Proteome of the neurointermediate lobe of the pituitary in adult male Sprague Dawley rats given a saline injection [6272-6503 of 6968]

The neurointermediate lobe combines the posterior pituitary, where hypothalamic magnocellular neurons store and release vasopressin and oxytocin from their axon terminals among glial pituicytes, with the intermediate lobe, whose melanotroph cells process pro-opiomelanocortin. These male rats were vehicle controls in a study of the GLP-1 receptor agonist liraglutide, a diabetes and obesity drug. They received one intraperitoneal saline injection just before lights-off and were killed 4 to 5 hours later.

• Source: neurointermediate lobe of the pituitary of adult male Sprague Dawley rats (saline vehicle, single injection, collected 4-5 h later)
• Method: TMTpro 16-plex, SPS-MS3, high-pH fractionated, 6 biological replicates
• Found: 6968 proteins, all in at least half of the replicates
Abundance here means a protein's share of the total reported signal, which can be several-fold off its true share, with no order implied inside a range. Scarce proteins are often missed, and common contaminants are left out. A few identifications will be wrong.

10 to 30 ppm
gene name	name
Chpf	Hexosyltransferase
Rab38	Ras-related protein Rab
Taok2	Serine/threonine-protein kinase TAO2

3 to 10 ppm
gene	name
A0A8I5ZKP0	Similar to expressed sequence AW549877
A0A8I5ZSU7	Uncharacterized protein
A0A8I6ACW2	Uncharacterized protein
A0A8I6AIB5	Uncharacterized protein
A1bg	Alpha-1B-glycoprotein
AABR07044383.1	Ig-like domain-containing protein
Aars2	Alanine--tRNA ligase
Abhd3	Abhydrolase domain-containing 3, phospholipase
Ablim2	Actin-binding LIM protein 2
Adcy3	Adenylate cyclase type 3
Adgrg1	Adhesion G-protein coupled receptor G1
Aifm2	Apoptosis-inducing factor, mitochondria-associated 2
Aldh1a3	Aldehyde dehydrogenase 1 family, member A3
Apbb1ip	Amyloid beta precursor protein-binding family B member 1-interacting protein
Arhgap8	Rho-GTPase-activating protein 8
Arl15	ADP-ribosylation factor-like GTPase 15
Asb1	Ankyrin repeat and SOCS box-containing 1
Ascc1	Activating signal cointegrator 1 complex subunit 1
Aspn	Asporin
Atf1	Activating transcription factor 1
Atg4c	Cysteine protease
Atp4a	Potassium-transporting ATPase alpha chain 1
B3galt6	Hexosyltransferase
Bet1l	BET1-like protein
Bloc1s3	Biogenesis of lysosome-related organelles complex 1 subunit 3
Bnip3	BCL2-interacting protein 3
C1qc	Complement C1q subcomponent subunit C
Cacna1a	Voltage-dependent P/Q-type calcium channel subunit alpha-1A
Casq2	Calsequestrin
Ccdc112	Coiled-coil domain-containing 112
Ccdc149	Coiled-coil domain-containing 149
Ccdc167	Coiled-coil domain-containing 167
Ccdc32	Coiled-coil domain-containing protein 32
Ccdc97	Coiled-coil domain-containing 97
Cdc40	Cdc40 protein
Cdkn2aipnl	CDKN2AIP N-terminal-like protein
Cenpc	Centromere protein C
Chst11	Carbohydrate sulfotransferase 11
Chsy3	Hexosyltransferase
Chuk	Component of inhibitor of nuclear factor kappa B kinase complex
Ciao2b	Cytosolic iron-sulfur assembly component 2B
Cilp	Cartilage intermediate layer protein
Cmip	C-Maf-inducing protein
Cox14	Cytochrome c oxidase assembly protein COX14
Crb2	Crumbs cell polarity complex component 2
Crtc3	CREB-regulated transcription coactivator 3
Crybb1	Beta-crystallin B1
Crybg3	Crystallin beta-gamma domain-containing 3
Cyp2t1	Cytochrome P450, family 2, subfamily t, polypeptide 1
Cyp4f17	Cytochrome P450, family 4, subfamily f, polypeptide 17
Dda1	DET1- and DDB1-associated protein 1
Dmpk	DM1 protein kinase
Dner	Delta/notch-like EGF repeat-containing
Dph2	2-(3-amino-3-carboxypropyl)histidine synthase subunit 2
Dpy19l4	Dpy-19-like 4
Dus2	Dihydrouridine synthase 2
Edem3	alpha-1,2-Mannosidase
Eed	Embryonic ectoderm development
Efs	Embryonal Fyn-associated substrate
Elp6	Elongator complex protein 6
Emcn	Endomucin
ENSRNOG00000064041	Ig-like domain-containing protein
Ergic2	ERGIC and golgi 2
Faim	Fas apoptotic inhibitory molecule 1
Fam83h	Family with sequence similarity 83, member H
Fam98c	Family with sequence similarity 98, member C
Farp2	FERM, ARH/RhoGEF and pleckstrin domain protein 2
Ferry3	FERRY endosomal RAB5 effector complex subunit 3
Fgd4	FYVE, RhoGEF and PH domain-containing protein 4
Fstl5	Follistatin-like 5
Fzd5	Frizzled-5
Gatad2a	GATA zinc finger domain-containing 2A
Gigyf1	GRB10-interacting GYF protein 1
Gpx8	Glutathione peroxidase
Grm7	Metabotropic glutamate receptor 7
Gtf2a1	Transcription initiation factor IIA subunit 1
Gtf3c2	General transcription factor IIIC subunit 2
Hbg1	Epsilon 3 globin
Helz2	Helicase with zinc finger 2
Herpud1	Homocysteine-inducible ER protein with ubiquitin-like domain 1
Hnrnpc	Heterogeneous nuclear ribonucleoprotein C
Homer3	Homer protein homolog 3
Ift88	Intraflagellar transport 88
Il1rap	Interleukin-1 receptor accessory protein
Ints7	Integrator complex subunit 7
Ints9	Integrator complex subunit 9
Irak1	Interleukin-1 receptor-associated kinase 1
Irf6	Interferon regulatory factor 6
Kcmf1	E3 ubiquitin-protein ligase KCMF1
Kcnip3	Calsenilin
Lcmt1	Leucine carboxyl methyltransferase 1
Lgi2	Leucine-rich repeat LGI family, member 2
Lias	Lipoyl synthase, mitochondrial
Lmbrd1	Lysosomal cobalamin transport escort protein LMBD1
Lmtk3	Lemur tyrosine kinase 3
LOC100909830	Decapping mRNA 2
LOC103689968	Reticulophagy regulator 1
LOC120097726	Histone H2A type 1-F
LOC681355	Similar to potassium channel tetramerisation domain-containing 12b
LOC691143	Similar to Serum amyloid A-3 protein precursor
Lrrc75a	Leucine-rich repeat-containing 75A
Lrrtm4	Leucine-rich repeat transmembrane neuronal protein 4
Lyz1	Lysozyme C-1
Map3k10	Mitogen-activated protein kinase kinase kinase 10
Mapk8	Mitogen-activated protein kinase 8
Matk	Megakaryocyte-associated tyrosine-protein kinase
Mbl1	Mannose-binding protein A
Med20	Mediator of RNA polymerase II transcription subunit 20
Med29	Mediator of RNA polymerase II transcription subunit 29
Mfap3l	Microfibrillar-associated protein 3-like
Micall2	MICAL-like protein 2
Mief1	Mitochondrial dynamics protein MID51
Mrc1	Mannose receptor, C type 1
Mrpl14	39S ribosomal protein L14, mitochondrial
Mrpl2	Large ribosomal subunit protein uL2m
Mrpl33	39S ribosomal protein L33, mitochondrial
Myo5b	Unconventional myosin-Vb
Nanp	N-acylneuraminate-9-phosphatase
Nat8f4	N-acetyltransferase 8 (GCN5-related) family member 4
Nbn	Nibrin
Nde1	Nuclear distribution protein nudE homolog 1
Ndor1	NADPH-dependent diflavin oxidoreductase 1
Ndufaf6	NADH dehydrogenase (ubiquinone) complex I, assembly factor 6
Nectin3	Nectin cell adhesion molecule 3
Nkap	NF-kappa-B-activating protein
Nle1	Notchless homolog 1
Nmd3	60S ribosomal export protein NMD3
Nmnat3	Nicotinamide-nucleotide adenylyltransferase
Npnt	Nephronectin
Nsd1	Nuclear receptor-binding SET domain protein 1
Ntaq1	Protein N-terminal glutamine amidohydrolase
Nudt12	NAD-capped RNA hydrolase NUDT12
Obsl1	Obscurin-like protein 1
Ormdl3	ORM1-like protein 3
Osbp2	Oxysterol-binding protein 2
P4ha2	Procollagen-proline 4-dioxygenase
Paip2	Polyadenylate-binding protein-interacting protein 2
Pank2	Pantothenate kinase 2
Pcdh9	Protocadherin 9
Pcdhb7	Protocadherin beta 7
Pde8b	Phosphodiesterase 8B
Pdzd11	PDZ domain containing 11
Pfkfb4	6-phosphofructo-2-kinase/fructose-2,6-bisphosphatase 4
Pgs1	Phosphatidylglycerophosphate synthase 1
Pigt	Phosphatidylinositol glycan anchor biosynthesis, class T
Plekhm3	Pleckstrin homology domain-containing M3
Polr1b	DNA-directed RNA polymerase subunit beta
Pomt1	Protein O-mannosyl-transferase 1
Ppm1e	Protein phosphatase 1E
Ppp1r3f	Protein phosphatase 1, regulatory subunit 3F
Psd3	Pleckstrin and Sec7 domain-containing 3
Ptdss2	Phosphatidylserine synthase 2
Q6AY72	UPF0449 protein C19orf25 homolog
Rab5if	RAB5-interacting factor
Rassf2	Ras association (RalGDS/AF-6) domain family 2
RGD1305350	Similar to RIKEN cDNA 2510039O18
RGD1359108	Similar to RIKEN cDNA 3110043O21
RGD1559896	Similar to RIKEN cDNA 2310022B05
Rhoc	Ras homolog family member C
Rin3	Ras and Rab interactor 3
Rmnd5a	RING-type E3 ubiquitin transferase
Rnf121	Ring finger protein 121
Rpl19l4	Ribosomal protein L19 like 4
Rpp38	Ribonuclease P/MRP 38 subunit (Human)
Rpusd4	Pseudouridylate synthase RPUSD4, mitochondrial
Rragd	Ras-related GTP-binding protein
Rrp1	Ribosomal RNA-processing 1
Rtl1	Retrotransposon-like 1
Rtn4rl1	Reticulon-4 receptor-like 1
Scarb1	Scavenger receptor class B member 1
Scd2	Stearoyl-CoA desaturase 2
Sec14l1	SEC14-like lipid-binding 1
Selenos	Selenoprotein S
Septin1	Septin-1
Serinc5	Serine incorporator 5
Sf3b4	Splicing factor 3B subunit 4
Slc19a1	Reduced folate transporter
Slc25a36	Solute carrier family 25 member 36
Slc30a7	Zinc transporter 7
Slc44a4	Choline transporter-like protein 4
Slc47a1	Multidrug and toxin extrusion protein 1
Slc8a3	Sodium/calcium exchanger 3
Smim19	Small integral membrane protein 19
Smyd5	SMYD family member 5
Sntg2	Syntrophin, gamma 2
Soat1	Sterol O-acyltransferase 1
St6galnac5	Alpha-2,6-sialyltransferase ST6GalNAc V
Stambpl1	STAM-binding protein-like 1
Stat5a	Signal transducer and activator of transcription
Swi5	DNA repair protein SWI5 homolog
Tasor	Transcription activation suppressor
Tdg	Thymine-DNA glycosylase
Tead1	TEA domain transcription factor 1
Tesl	Testin
Tk2	Thymidine kinase 2
Tmco1	Calcium load-activated calcium channel
Tmem208	Transmembrane protein 208
Tmem35a	Novel acetylcholine receptor chaperone
Tmem65	Transmembrane protein 65
Tmsb15b2	Thymosin beta
Tor1b	Torsin
Tor2a	Torsin-2A
Tox4	TOX high mobility group box family member 4
Tra2a	Transformer 2 alpha homolog
Ttbk1	Tau tubulin kinase 1
Ttc30b	Tetratricopeptide repeat protein 30
Ttf2	Transcription termination factor 2
Ttl	Tubulin tyrosine ligase
Tulp3	Tubby-like protein
Tulp4	Similar to tubby super-family protein (Predicted)
Txndc16	Thioredoxin domain-containing 16
Ube2d2	Ubiquitin-conjugating enzyme E2 D2
Ube2g2	Ubiquitin-conjugating enzyme E2G 2
Uimc1	BRCA1-A complex subunit RAP80
Unc119	Protein unc-119 homolog A
Uqcc4	Ubiquinol-cytochrome c reductase complex assembly factor 4
Usp54	Inactive ubiquitin carboxyl-terminal hydrolase 54
Vax1	Ventral anterior homeobox 1
Vmac	Vimentin-type intermediate filament-associated coiled-coil protein
Wac	WW domain-containing adaptor with coiled-coil
Was	Wiskott-Aldrich syndrome
Wdr46	WD repeat domain 46
Zfp318	Zinc finger protein 318
Zfp36l2	Zinc finger protein 36, C3H type-like 2
Zfp787	Similar to TTF-I interacting peptide 20
Zkscan1	Zinc finger protein with KRAB and SCAN domains 1
Zmym4	Zinc finger MYM-type-containing 4
Zmynd11	Zinc finger, MYND-type-containing 11
Znf22	Zinc finger protein 22